Cavia porcellus Uncharacterized protein (TNC)

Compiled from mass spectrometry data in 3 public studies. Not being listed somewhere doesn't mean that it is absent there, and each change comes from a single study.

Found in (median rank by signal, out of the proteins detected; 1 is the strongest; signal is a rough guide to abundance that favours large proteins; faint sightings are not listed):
  sclera [#47 of 6100 (1 study)]
  cochlea [#620 of 1300 (1 study)]
  retina [#1800 of 6600 (1 study)]
  choroid [#3900 of 6700 (1 study)]

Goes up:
  left ventricle free wall of guinea pig hearts | aortic constriction plus isoproterenol heart failure vs sham control | 2.5× (n=4)